== PPP1CC (Serine/threonine-protein phosphatase), Gallus gallus [Q5ZL39] ==

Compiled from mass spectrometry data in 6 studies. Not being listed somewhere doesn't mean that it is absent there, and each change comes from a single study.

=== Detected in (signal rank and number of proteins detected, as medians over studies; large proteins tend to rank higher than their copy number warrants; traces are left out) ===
• brain; no. 1200 of 6300 (1 study)
• DT40 cells; no. 1500 of 5100 (2 studies, 1400 to 1600)
• chondrogenic micromass culture; no. 1900 of 5900 (1 study)
• midbrain; no. 2700 of 5800 (1 study)
• liver; no. 2800 of 5300 (1 study)

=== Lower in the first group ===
• day 15 vs day 1 of chondrogenic culture [chondrogenic micromass cultures from chicken embryonic limb bud chondroprogenitor cells]: 1.6-fold (n=3)